Fructose-1,6-bisphosphatase (glpX), Mycolicibacterium smegmatis

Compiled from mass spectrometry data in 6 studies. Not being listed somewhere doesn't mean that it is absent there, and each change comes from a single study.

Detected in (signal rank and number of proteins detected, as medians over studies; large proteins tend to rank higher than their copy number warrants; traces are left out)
- cultured cells | rank 230 of 3600 (5 studies, 160 to 1100)

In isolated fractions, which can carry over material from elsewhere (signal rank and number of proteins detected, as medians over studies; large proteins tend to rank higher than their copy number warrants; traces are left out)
- cultured cells, soluble fraction | rank 150 of 1600 (1 study)
- cultured cells, ribosomes | rank 690 of 3100 (1 study)